Caenorhabditis elegans eif-1, SUI1 domain-containing protein

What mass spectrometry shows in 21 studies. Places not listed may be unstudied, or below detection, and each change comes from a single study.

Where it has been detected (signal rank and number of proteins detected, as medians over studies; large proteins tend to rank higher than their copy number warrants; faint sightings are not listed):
  adult worm  no. 620 of 2100 (1 study)
  larva  no. 830 of 3300 (1 study)
  embryo  no. 690 of 1900 (1 study)
  whole organism  no. 1100 of 4100 (6 studies, 940 to 1600)
  dauer larva  no. 1000 of 3100 (1 study)
  whole body  no. 1400 of 5100 (4 studies, 440 to 2300)
  gonad  no. 1000 of 2500 (1 study)
  L4 larva  no. 1000 of 1700 (1 study)
  young adult  no. 2000 of 4900 (1 study)
  whole animal  no. 2200 of 5000 (3 studies, 1100 to 2400)

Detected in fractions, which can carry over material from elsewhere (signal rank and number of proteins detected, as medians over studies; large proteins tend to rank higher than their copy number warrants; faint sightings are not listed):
  whole-animal lysate, soluble fraction  no. 1100 of 4000 (1 study)

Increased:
  day 15 vs day 1 of adulthood, wild type, in whole adult C. elegans worms: 1.6× (n=4)

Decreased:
  adult day 10 vs adult day 1, in single whole adult Caenorhabditis elegans worms: 1.6× (n=10)
  daf-2(e1370) vs wild type, both at day 15 of adulthood, in whole adult C. elegans worms: 1.7× (n=4)

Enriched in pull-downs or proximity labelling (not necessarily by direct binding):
  GCN-1 pull-down vs N2 control, in GFP-Trap pull-downs from Caenorhabditis elegans: quantified only in GCN-1 IP (n=3)

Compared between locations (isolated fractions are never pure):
  gonad vs intestine, single-worm tissue, in Caenorhabditis elegans: 3.9× higher (n=6)
  gonad vs intestine, in Caenorhabditis elegans: 3.9× higher (n=3)